Proteins captured by the TRAK RNA probe from differentiated mouse Neuro-2a cell lysate, compared with a luciferase (FLUC) control RNA

RNA probes were transcribed in vitro, tagged at the 3′ end with desthiobiotin, bound to streptavidin beads and incubated with lysate from serum-starved mouse Neuro-2a neuroblastoma cells. Proteins retained by a probe designated TRAK were compared with those retained by a control probe designated FLUC, probably firefly luciferase RNA. The experiment was part of a search for RNA-binding proteins that control which mRNAs are transported into neurites.

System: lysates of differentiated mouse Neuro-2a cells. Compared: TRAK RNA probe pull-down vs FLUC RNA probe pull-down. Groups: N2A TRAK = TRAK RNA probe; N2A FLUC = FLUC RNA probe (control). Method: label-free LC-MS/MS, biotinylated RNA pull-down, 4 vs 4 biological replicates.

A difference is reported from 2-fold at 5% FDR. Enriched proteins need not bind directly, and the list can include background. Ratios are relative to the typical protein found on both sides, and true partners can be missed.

Of 2059 proteins tested, 40 were enriched.

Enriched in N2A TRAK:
* Unk (RING finger protein unkempt homolog) [Q8BL48] [16×, 4/4 agree]
* Snrnp70 (U1 small nuclear ribonucleoprotein 70 kDa) [Q62376] [8.5×, 4/4 agree]
* Snrpg (Small nuclear ribonucleoprotein G) [P62309] [7.7×, 4/4 agree]
* Hnrnph2 (Heterogeneous nuclear ribonucleoprotein H2) [P70333] [6.7×, 4/4 agree]
* Pycr2 (Pyrroline-5-carboxylate reductase 2) [Q922Q4] [5.8×, 4/4 agree]
* Snrpa (U1 small nuclear ribonucleoprotein A) [Q62189] [5.3×, 4/4 agree]
* Hnrnph1 (Heterogeneous nuclear ribonucleoprotein H) [O35737] [4.6×, 4/4 agree]
* Hnrnpf (Heterogeneous nuclear ribonucleoprotein F) [Q9Z2X1] [4.6×, 4/4 agree]
* Rack1 (Small ribosomal subunit protein RACK1) [P68040] [4.4×, 4/4 agree]
* Hnrnpa2b1 (Heterogeneous nuclear ribonucleoproteins A2/B1) [O88569] [4.4×, 4/4 agree]
* Qki (KH domain-containing RNA-binding protein QKI) [Q9QYS9] [4.2×, 4/4 agree]
* Msi2 (RNA-binding protein Musashi homolog 2) [Q920Q6] [4×, 4/4 agree]
* Snrpf (Small nuclear ribonucleoprotein F) [P62307] [4×, 4/4 agree]
* Tars2 (Threonine--tRNA ligase, mitochondrial) [Q3UQ84] [3.9×, 4/4 agree]
* Nudt16l1 (Tudor-interacting repair regulator protein) [Q8VHN8] [3.7×, 4/4 agree]
* Msi1 (RNA-binding protein Musashi homolog 1) [Q61474] [3.7×, 4/4 agree]
* Exd2 (Exonuclease 3'-5' domain-containing protein 2) [Q8VEG4] [3.6×, 4/4 agree]
* Srsf2 (Serine/arginine-rich splicing factor 2) [Q62093] [3.6×, 4/4 agree]
* Snrpd2 (Small nuclear ribonucleoprotein Sm D2) [P62317] [3.6×, 4/4 agree]
* Hnrnpa1 (Heterogeneous nuclear ribonucleoprotein A1) [P49312] [3.6×, 4/4 agree]
* Grsf1 (G-rich sequence factor 1) [Q8C5Q4] [3.4×, 4/4 agree]
* Mepce (7SK snRNA methylphosphate capping enzyme) [Q8K3A9] [3.3×, 4/4 agree]
* Myef2 (Myelin expression factor 2) [Q8C854] [3.1×, 4/4 agree]
* Hnrnpm (Heterogeneous nuclear ribonucleoprotein M) [Q9D0E1] [3×, 4/4 agree]
* Snrpb/Snrpn (Small nuclear ribonucleoprotein-associated protein B) [P27048] [3×, 4/4 agree]
* Celf1 (CUGBP Elav-like family member 1) [P28659] [3×, 4/4 agree]
* Cpsf6 (Cleavage and polyadenylation specificity factor subunit 6) [Q6NVF9] [2.9×, 4/4 agree]
* Celf6 (CUGBP Elav-like family member 6) [Q7TN33] [2.7×, 4/4 agree]
* Srsf4 (Serine/arginine-rich splicing factor 4) [Q8VE97] [2.7×, 4/4 agree]
* Larp7 (La-related protein 7) [Q05CL8] [2.7×, 4/4 agree]
* Nudt21 (Cleavage and polyadenylation specificity factor subunit 5) [Q9CQF3] [2.6×, 4/4 agree]
* Hnrnpa3 (Heterogeneous nuclear ribonucleoprotein A3) [Q8BG05] [2.6×, 4/4 agree]
* Pcbp2 (Poly(rC)-binding protein 2) [Q61990] [2.5×, 4/4 agree]
* Srsf6 (Serine/arginine-rich splicing factor 6) [Q3TWW8] [2.4×, 4/4 agree]
* Snrpd3 (Small nuclear ribonucleoprotein Sm D3) [P62320] [2.4×, 4/4 agree]
* Rbfox2 (RNA binding protein fox-1 homolog 2) [Q8BP71] [2.3×, 4/4 agree]
* Dazap1 (DAZ-associated protein 1) [Q9JII5] [2.2×, 4/4 agree]
* Cpsf7 (Cleavage and polyadenylation specificity factor subunit 7) [Q8BTV2] [2.1×, 4/4 agree]
* Luc7l3 (Luc7-like protein 3) [Q5SUF2] [2×, 4/4 agree]
* Hexim1 (Protein HEXIM1) [Q8R409] [2×, 4/4 agree]

Unkempt heads the list, followed by U1 snRNP and Sm proteins, hnRNP H/F family members, Qki and Musashi 1 and 2. Celf1 and Celf6 are both enriched; these CELF family proteins bind GU-rich elements and were implicated in neurite localization in this study. SR splicing factors (Srsf2, Srsf4, Srsf6) and the 7SK capping enzyme Mepce are also enriched; because the lysate is from whole cells, some of these may be retained indirectly through larger ribonucleoprotein complexes.